## ARL3 (ARF like GTPase 3), Macaca mulatta [A0A1D5R3I5]

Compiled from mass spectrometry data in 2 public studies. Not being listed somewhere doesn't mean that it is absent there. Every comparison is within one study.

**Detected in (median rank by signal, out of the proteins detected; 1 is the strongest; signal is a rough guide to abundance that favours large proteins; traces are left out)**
• hypothalamus [#750 of 6100 (1 study)]
• kidney [#870 of 5900 (1 study)]
• cecum [#950 of 6500 (1 study)]
• entorhinal cortex [#730 of 1300 (1 study)]